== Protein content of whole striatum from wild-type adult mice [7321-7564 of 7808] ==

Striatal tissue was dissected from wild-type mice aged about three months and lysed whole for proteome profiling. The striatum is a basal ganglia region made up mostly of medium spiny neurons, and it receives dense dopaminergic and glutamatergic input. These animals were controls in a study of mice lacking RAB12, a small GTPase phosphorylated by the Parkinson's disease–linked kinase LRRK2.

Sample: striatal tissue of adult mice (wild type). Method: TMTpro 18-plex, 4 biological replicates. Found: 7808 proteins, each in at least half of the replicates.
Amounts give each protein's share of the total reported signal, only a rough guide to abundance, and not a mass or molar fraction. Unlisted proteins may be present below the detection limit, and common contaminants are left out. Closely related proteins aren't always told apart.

rank	gene	protein	amount (ppm)
7321	Gpr108	Protein GPR108	2.1
7322	Lypd1	Ly6/PLAUR domain-containing protein 1	2.1
7323	Sspn	Sarcospan	2.1
7324	Adam17	Disintegrin and metalloproteinase domain-containing protein 17	2.1
7325	Ascc2	Activating signal cointegrator 1 complex subunit 2	2.1
7326	Scn7a	Sodium channel protein type 7 subunit alpha	2.1
7327	Qprt	Nicotinate-nucleotide pyrophosphorylase [carboxylating]	2.1
7328	Dmac2	Distal membrane-arm assembly complex protein 2	2.1
7329	Metap1d	Methionine aminopeptidase 1D, mitochondrial	2.1
7330	Rgl1	Ral guanine nucleotide dissociation stimulator-like 1	2.1
7331	Rnf2	E3 ubiquitin-protein ligase RING2	2.1
7332	Tmem165	Putative divalent cation/proton antiporter TMEM165	2
7333	Inmt	Indolethylamine N-methyltransferase	2
7334	Rassf2	Ras association domain-containing protein 2	2
7335	Dkk3	Dickkopf-related protein 3	2
7336	Paqr8	Membrane progestin receptor beta	2
7337	Pgap4	GPI-N-acetylgalactosamine transferase PGAP4	2
7338	Lrp8	Low-density lipoprotein receptor-related protein 8	2
7339	Ddx50	ATP-dependent RNA helicase DDX50	2
7340	Gabpa	GA-binding protein alpha chain	2
7341	Gmeb1	Glucocorticoid modulatory element-binding protein 1	2
7342	Ssu72	RNA polymerase II subunit A C-terminal domain phosphatase SSU72	2
7343	Rhobtb1	Rho-related BTB domain-containing protein 1	2
7344	Znf385b	Zinc finger protein 385B	2
7345	Syt4	Synaptotagmin-4	2
7346	Dpf1	Zinc finger protein neuro-d4	2
7347	Sec24d	Sec24-related gene family, member D (S. cerevisiae)	2
7348	Phex	Phosphate-regulating neutral endopeptidase PHEX	2
7349	Slc2a5	Solute carrier family 2, facilitated glucose transporter member 5	2
7350	Riox2	Ribosomal oxygenase 2	2
7351	Gabrg3	Gamma-aminobutyric acid receptor subunit gamma-3	2
7352	Lrp4	Low-density lipoprotein receptor-related protein 4	2
7353	H2-D1	H-2 class I histocompatibility antigen, D-B alpha chain	2
7354	Pxmp2	Peroxisomal membrane protein 2	2
7355	Pold3	DNA polymerase delta subunit 3	2
7356	Aif1	Allograft inflammatory factor 1	2
7357	Rbm12b1	RNA-binding protein 12B-A	2
7358	Galnt7	N-acetylgalactosaminyltransferase 7	2
7359	Notch1	Neurogenic locus notch homolog protein 1	2
7360	Lrp11	Low-density lipoprotein receptor-related protein 11	2
7361	Erf	ETS domain-containing transcription factor ERF	2
7362	Wdr70	WD repeat-containing protein 70	2
7363	Camkmt	Calmodulin-lysine N-methyltransferase	2
7364	Znf622	Cytoplasmic 60S subunit biogenesis factor ZNF622	2
7365	Klhl36	Kelch-like protein 36	2
7366	Stox2	Storkhead-box protein 2	2
7367	Ints1	Integrator complex subunit 1	2
7368	Ntsr2	Neurotensin receptor type 2	2
7369	Ppp1r3d	Protein phosphatase 1, regulatory subunit 3D	2
7370	Nudt16l1	Tudor-interacting repair regulator protein	2
7371	Tmem260	Protein O-mannosyl-transferase TMEM260	2
7372	Asphd1	Aspartate beta-hydroxylase domain-containing protein 1	2
7373	Maneal	Glycoprotein endo-alpha-1,2-mannosidase-like protein	2
7374	Wdfy2	WD repeat and FYVE domain-containing protein 2	2
7375	Itga5	Integrin alpha-5	2
7376	Cacna1h	Voltage-dependent T-type calcium channel subunit alpha-1H	2
7377	Dnah10	Dynein, axonemal, heavy chain 10	2
7378	Traf2	TNF receptor-associated factor 2	2
7379	Lonp2	Lon protease homolog 2, peroxisomal	2
7380	Dph5	Diphthine methyl ester synthase	1.9
7381	Txnl4b	Thioredoxin-like protein 4B	1.9
7382	Usp13	Ubiquitin carboxyl-terminal hydrolase 13	1.9
7383	Nelfa	Negative elongation factor A	1.9
7384	Lztr1	Leucine-zipper-like transcriptional regulator 1	1.9
7385	Ankrd13c	Ankyrin repeat domain-containing protein 13C	1.9
7386	Trmt1	tRNA (guanine(26)-N(2))-dimethyltransferase	1.9
7387	Dhx35	DEAH (Asp-Glu-Ala-His) box polypeptide 35	1.9
7388	Dnaaf9	Dynein axonemal assembly factor 9	1.9
7389	Mtg1	Mitochondrial ribosome-associated GTPase 1	1.9
7390	Tmem161b	Transmembrane protein 161B	1.9
7391	Tor2a	Torsin-2A	1.9
7392	Nsun4	5-cytosine rRNA methyltransferase NSUN4	1.9
7393	Manea	Glycoprotein endo-alpha-1,2-mannosidase	1.9
7394	Neu4	Sialidase-4	1.9
7395	Mlip	Muscular LMNA-interacting protein	1.9
7396	Alg8	Dolichyl pyrophosphate Glc1Man9GlcNAc2 alpha-1,3-glucosyltransferase	1.9
7397	Bccip	BRCA2 and CDKN1A-interacting protein	1.9
7398	Fgd1	FYVE, RhoGEF and PH domain-containing protein 1	1.9
7399	Reep6	Receptor expression-enhancing protein 6	1.9
7400	Jpt1	Jupiter microtubule associated homolog 1	1.9
7401	Rbm33	RNA-binding protein 33	1.9
7402	Pmch	Pro-MCH	1.9
7403	Ctc1	CST complex subunit CTC1	1.9
7404	Zrsr2-ps1	U2 small nuclear ribonucleoprotein auxiliary factor 35 kDa subunit-related protein 2-like	1.9
7405	Igtp	Immunity-related GTPase family M protein 3	1.9
7406	Ggh	Gamma-glutamyl hydrolase	1.9
7407	Ift57	Intraflagellar transport protein 57 homolog	1.9
7408	Klhl4	Kelch-like 4	1.9
7409	Rnf113a2	RING finger protein 113A	1.9
7410	Galm	Galactose mutarotase	1.9
7411	Tmem38b	Trimeric intracellular cation channel type B	1.9
7412	Pdgfra	Platelet-derived growth factor receptor alpha	1.9
7413	Gucy2e	Retinal guanylyl cyclase 1	1.9
7414	Pdzd4	PDZ domain-containing protein 4	1.9
7415	Cfap74	Cilia- and flagella-associated protein 74	1.9
7416	Shroom1	Protein Shroom1	1.9
7417	Camk1g	Calcium/calmodulin-dependent protein kinase type 1G	1.9
7418	Kdm3b	Lysine-specific demethylase 3B	1.9
7419	Man2a1	Alpha-mannosidase 2	1.9
7420	P2ry13	P2Y purinoceptor 13	1.9
7421	Mid2	Probable E3 ubiquitin-protein ligase MID2	1.9
7422	Golt1b	Vesicle transport protein GOT1B	1.9
7423	Prr18	Proline-rich protein 18	1.9
7424	Ldb3	LIM domain-binding protein 3	1.9
7425	Rasip1	Ras-interacting protein 1	1.9
7426	Dhx16	RNA helicase	1.8
7427	Kcnj6	G protein-activated inward rectifier potassium channel 2	1.8
7428	Armcx1	Armadillo repeat-containing X-linked protein 1	1.8
7429	Nbeal1	Neurobeachin-like 1	1.8
7430	Tent4b	Terminal nucleotidyltransferase 4B	1.8
7431	Zfyve16	Zinc finger FYVE domain-containing protein 16	1.8
7432	Dscam	Cell adhesion molecule DSCAM	1.8
7433	Susd4	Sushi domain-containing protein 4	1.8
7434	Ap5s1	AP-5 complex subunit sigma-1	1.8
7435	Trim65	E3 ubiquitin-protein ligase TRIM65	1.8
7436	Zbtb20	Zinc finger and BTB domain-containing protein 20	1.8
7437	Dusp26	Dual specificity protein phosphatase 26	1.8
7438	Ccdc28a	Coiled-coil domain-containing 28A	1.8
7439	Limd1	LIM domain-containing protein 1	1.8
7440	Rnf113a1	Ring finger protein 113A1	1.8
7441	Lmln	Leishmanolysin-like peptidase	1.8
7442	Cwf19l1	CWF19-like protein 1	1.8
7443	Cant1	Soluble calcium-activated nucleotidase 1	1.8
7444	Chchd7	Coiled-coil-helix-coiled-coil-helix domain-containing protein 7	1.8
7445	Sppl2a	Signal peptide peptidase-like 2A	1.8
7446	Epb42	Protein 4.2	1.8
7447	Uri1	Unconventional prefoldin RPB5 interactor	1.8
7448	Trmu	Mitochondrial tRNA-specific 2-thiouridylase 1	1.8
7449	Dlg5	Disks large homolog 5	1.8
7450	Capn10	Calpain-10	1.8
7451	Arb2a	Cotranscriptional regulator ARB2A	1.8
7452	Gpat3	Glycerol-3-phosphate acyltransferase 3	1.8
7453	Q8R092	Protein C1orf43 homolog	1.8
7454	Nipal4	Magnesium transporter NIPA4	1.8
7455	Kctd6	BTB/POZ domain-containing protein KCTD6	1.8
7456	uc007phs.2	Mus musculus RIKEN cDNA D430020J02 gene (D430020J02Rik), long non-coding RNA. (from RefSeq NR_028421)	1.8
7457	Cep68	Centrosomal protein of 68 kDa	1.8
7458	Grcc10	Protein C10	1.8
7459	Mrpl17	Large ribosomal subunit protein bL17m	1.8
7460	Spryd3	SPRY domain-containing 3	1.8
7461	Igfbp5	Insulin-like growth factor-binding protein 5	1.8
7462	Recql	ATP-dependent DNA helicase Q1	1.8
7463	St3gal5	Lactosylceramide alpha-2,3-sialyltransferase	1.8
7464	Tbc1d12	TBC1 domain family member 12	1.8
7465	Tmx3		1.8
7466	Fuca2	Plasma alpha-L-fucosidase	1.8
7467	Rnase4	Ribonuclease 4	1.8
7468	Kcnk10	TREK-2 two-pore-domain K+ channel	1.8
7469	Kdm6a	Lysine-specific demethylase 6A	1.8
7470	Fdft1	Squalene synthase	1.8
7471	Cbfb	Core-binding factor subunit beta	1.8
7472	Prorp	Mitochondrial ribonuclease P catalytic subunit	1.8
7473	Dchs1	Protocadherin-16	1.8
7474	Oma1	Metalloendopeptidase OMA1, mitochondrial	1.8
7475	Ralgds	Ral guanine nucleotide dissociation stimulator	1.7
7476	Zfp428	Zinc finger protein 428	1.7
7477	Thra	Thyroid hormone receptor alpha	1.7
7478	Ap4m1	AP-4 complex subunit mu-1	1.7
7479	Eef2k	Eukaryotic elongation factor 2 kinase	1.7
7480	Gulp1	PTB domain-containing engulfment adapter protein 1	1.7
7481	Ttc21b	Tetratricopeptide repeat protein 21B	1.7
7482	Cyb5d2	Neuferricin	1.7
7483	uc008ijt.2		1.7
7484	Rusc2	AP-4 complex accessory subunit RUSC2	1.7
7485	Renbp	N-acylglucosamine 2-epimerase	1.7
7486	Ep300	Histone acetyltransferase p300	1.7
7487	Med24	Mediator of RNA polymerase II transcription subunit 24	1.7
7488	Mid1ip1	Mid1-interacting protein 1	1.7
7489	Sema3e	Semaphorin-3E	1.7
7490	Lpl	Lipoprotein lipase	1.7
7491	Kif13a	Kinesin-like protein KIF13A	1.7
7492	Tbc1d20	TBC1 domain family member 20	1.7
7493	Htatip2	Protein HTATIP2	1.7
7494	Smyd3	Histone-lysine N-methyltransferase SMYD3	1.7
7495	Nat2	Arylamine N-acetyltransferase 2	1.7
7496	Cstpp1	Centriolar satellite-associated tubulin polyglutamylase complex regulator 1	1.7
7497	Bid	BH3-interacting domain death agonist	1.7
7498	Tbr1	T-box brain protein 1	1.7
7499	Kcnj12	ATP-sensitive inward rectifier potassium channel 12	1.7
7500	Cox11	Cytochrome c oxidase assembly protein COX11, mitochondrial	1.7
7501	Morf4l1	Mortality factor 4-like protein 1	1.7
7502	Tm9sf1	Transmembrane 9 superfamily member 1	1.7
7503	Epha10	Ephrin type-A receptor 10	1.7
7504	Ints10	Integrator complex subunit 10	1.7
7505	Tbc1d16	Rab-GAP TBC domain-containing protein	1.7
7506	Med1	Mediator of RNA polymerase II transcription subunit 1	1.7
7507	Aph1b	Gamma-secretase subunit APH-1B	1.7
7508	Ercc2	General transcription and DNA repair factor IIH helicase subunit XPD	1.7
7509	Dcbld2	Discoidin, CUB and LCCL domain-containing protein 2	1.7
7510	uc033jol.1		1.7
7511	Enpep	Glutamyl aminopeptidase	1.7
7512	Trim41	E3 ubiquitin-protein ligase TRIM41	1.7
7513	Rpusd1	RNA pseudouridylate synthase domain-containing protein 1	1.7
7514	Ppp4r1	Serine/threonine-protein phosphatase 4 regulatory subunit 1	1.7
7515	Atpsckmt	ATP synthase subunit C lysine N-methyltransferase	1.7
7516	Tmem104	Transmembrane protein 104	1.7
7517	Arg2	Arginase-2, mitochondrial	1.7
7518	Nsun6	tRNA (cytosine(72)-C(5))-methyltransferase NSUN6	1.7
7519	Shc2	SHC-transforming protein 2	1.7
7520	Srp19	Signal recognition particle 19 kDa protein	1.7
7521	Lrrc75a	Leucine-rich repeat-containing protein 75A	1.7
7522	Plpp4	Phospholipid phosphatase 4	1.7
7523	Ihh	Indian hedgehog protein	1.7
7524	Micu2	Calcium uptake protein 2, mitochondrial	1.7
7525	Mid1	E3 ubiquitin-protein ligase Midline-1	1.7
7526	Chd2	Chromodomain-helicase-DNA-binding protein 2	1.7
7527	Dcaf5	DDB1- and CUL4-associated factor 5	1.7
7528	Ptpro	Receptor-type tyrosine-protein phosphatase O	1.7
7529	Pex2	Peroxisome biogenesis factor 2	1.7
7530	Exosc8	Exosome complex component RRP43	1.6
7531	Tapbpl	Tapasin-related protein	1.6
7532	Peli2	E3 ubiquitin-protein ligase pellino homolog 2	1.6
7533	P4htm	Transmembrane prolyl 4-hydroxylase	1.6
7534	Alkbh7	Alpha-ketoglutarate-dependent dioxygenase alkB homolog 7, mitochondrial	1.6
7535	Mcl1	Induced myeloid leukemia cell differentiation protein Mcl-1 homolog	1.6
7536	Lrrn2	Leucine-rich repeat protein 2, neuronal	1.6
7537	Wdr91		1.6
7538	Mrpl54	Large ribosomal subunit protein mL54	1.6
7539	Slc17a5	Sialin	1.6
7540	Sgsh	Heparan N-sulfatase	1.6
7541	Npy5r	Neuropeptide Y receptor type 5	1.6
7542	Abhd17c	Alpha/beta hydrolase domain-containing protein 17C	1.6
7543	Unc5d	Netrin receptor UNC5D	1.6
7544	Cd36	Platelet glycoprotein 4	1.6
7545	Ecd	Protein ecdysoneless homolog	1.6
7546	Ankrd54	Ankyrin repeat domain-containing protein 54	1.6
7547	Scara3	Scavenger receptor class A member 3	1.6
7548	Sema3a	Semaphorin-3A	1.6
7549	Col4a2	Collagen alpha-2(IV) chain	1.6
7550	Fam8a1	Family with sequence similarity 8, member A1	1.6
7551	Slc35e1	Solute carrier family 35 member E1	1.6
7552	Siae	Sialate O-acetylesterase	1.6
7553	Tmem59l	Transmembrane protein 59-like	1.6
7554	Ppfibp2	Liprin-beta-2	1.6
7555	Adra1a	Alpha-1A adrenergic receptor	1.6
7556	Mxra8	Matrix remodeling-associated protein 8	1.6
7557	Adra1b	Alpha-1B adrenergic receptor	1.6
7558	Vstm2b	V-set and transmembrane domain-containing protein 2B	1.6
7559	Palld	Palladin	1.6
7560	Pter	N-acetyltaurine hydrolase	1.6
7561	Edem3	ER degradation-enhancing alpha-mannosidase-like protein 3	1.6
7562	Grb10	Growth factor receptor-bound protein 10	1.6
7563	Dnph1	5-hydroxymethyl-dUMP N-hydrolase	1.6
7564	Nbr1	Next to BRCA1 gene 1 protein	1.6